Rv0786c (Protein Rv0786c), Mycobacterium tuberculosis

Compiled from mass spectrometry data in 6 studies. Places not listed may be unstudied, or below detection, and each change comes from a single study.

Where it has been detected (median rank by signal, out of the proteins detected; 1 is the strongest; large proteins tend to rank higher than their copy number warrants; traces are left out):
  cultured cells | #1400 of 2500 (5 studies, 510 to 1700)

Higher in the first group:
  cell lysate of Mycobacterium tuberculosis clinical isolate S169 cultures | acid stress pH 4.5 vs pH 6.5 | 1.6-fold (n=3)

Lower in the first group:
  Mycobacterium tuberculosis H37Ra cells grown in 7H9 medium with OADC | corramycin (0.125x MIC, 5 d) vs DMSO | 1.7-fold (n=4)
  culture filtrate of Mycobacterium tuberculosis clinical isolate S169 cultures | acid stress pH 4.5 vs pH 6.5 | 2.2-fold (n=3)